**Pseudomonas aeruginosa ctpM – Methyl-accepting chemotaxis protein CtpM**

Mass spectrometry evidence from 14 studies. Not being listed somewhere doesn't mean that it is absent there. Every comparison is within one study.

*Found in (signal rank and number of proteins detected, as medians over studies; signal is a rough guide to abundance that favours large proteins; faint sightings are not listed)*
* cultured cells (Pseudomonas aeruginosa with Pseudomonas phage WCHPA-P1): no. 210 of 3400 (1 study)
* cultured cells (Pseudomonas aeruginosa with Pseudomonas phage phiKZ): no. 700 of 3000 (2 studies, 480 to 920)
* cultured cells: no. 680 of 2800 (11 studies, middle half 590 to 840)
* intracellular in epithelial cells (Pseudomonas aeruginosa with Homo sapiens): no. 1700 of 4200 (1 study)

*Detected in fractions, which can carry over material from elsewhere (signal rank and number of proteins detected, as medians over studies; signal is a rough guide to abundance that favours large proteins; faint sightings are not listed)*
* cultured cells, membranes: no. 330 of 3600 (1 study)

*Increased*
* Pseudomonas aeruginosa clinical isolate LESB58 grown in cation-adjusted Mueller-Hinton broth | carbenicillin (4 h) vs untreated 4 h control | 2.1× (n=4)